Title: PF3D7_0503500, Protein kinase, putative in Plasmodium falciparum

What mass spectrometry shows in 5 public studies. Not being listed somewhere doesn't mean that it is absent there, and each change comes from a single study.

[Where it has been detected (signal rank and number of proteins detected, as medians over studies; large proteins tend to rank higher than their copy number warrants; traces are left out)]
gametocytes; rank 2000 of 4300 (1 study)
cultured cells; rank 2100 of 3800 (2 studies, 1900 to 2400)
asexual blood stage (Plasmodium falciparum with Homo sapiens); rank 3200 of 5900 (1 study)

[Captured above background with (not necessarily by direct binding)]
streptavidin pull-downs from asynchronous blood-stage Plasmodium falciparum parasites with endogenously tagged AP1 mu subunit and C-terminally fused miniTurbo; rapalog vs no rapalog (C-terminal miniTurbo): 4.7× (n=2)
streptavidin pull-downs from asynchronous blood-stage Plasmodium falciparum parasites with endogenously tagged AP1 mu subunit and N-terminally fused miniTurbo; rapalog vs no rapalog (N-terminal miniTurbo): 6.2× (n=2)
streptavidin pull-downs from asynchronous blood-stage Plasmodium falciparum parasites with endogenously tagged AP4 mu subunit and C-terminally fused miniTurbo; rapalog vs no rapalog (C-terminal miniTurbo): 2.4× (n=2)
streptavidin pull-downs from asynchronous blood-stage Plasmodium falciparum parasites with endogenously tagged AP4 mu subunit and N-terminally fused miniTurbo; rapalog vs no rapalog (N-terminal miniTurbo): 3× (n=2)
streptavidin pull-downs from Plasmodium falciparum PfPhIL1-BirA-GFP blood-stage parasites vs streptavidin pull-downs from Plasmodium falciparum 3D7 blood-stage parasites; PhIL1-BirA-GFP with biotin vs wild-type 3D7 with biotin: 2.1× (n=2)